CELF2 CUGBP Elav-like family member 2, Gallus gallus [A0A8V0XVC2]

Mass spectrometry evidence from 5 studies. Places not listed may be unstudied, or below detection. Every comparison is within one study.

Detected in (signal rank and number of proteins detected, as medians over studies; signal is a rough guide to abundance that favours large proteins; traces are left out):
brain [no. 850 of 6300 (1 study)]
bursa of Fabricius (Gallus gallus with Reticuloendotheliosis virus) [no. 900 of 5600 (1 study)]
DT40 cells [no. 1200 of 5100 (2 studies, 870 to 1600)]
chondrogenic micromass culture [no. 3400 of 5900 (1 study)]

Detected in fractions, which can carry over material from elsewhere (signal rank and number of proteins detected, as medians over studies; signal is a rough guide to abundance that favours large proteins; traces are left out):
DT40 cells, chromatin [no. 640 of 4200 (1 study)]

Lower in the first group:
day 15 vs day 1 of chondrogenic culture — chondrogenic micromass cultures from chicken embryonic limb bud chondroprogenitor cells — quantified only in Day 1 (n=3)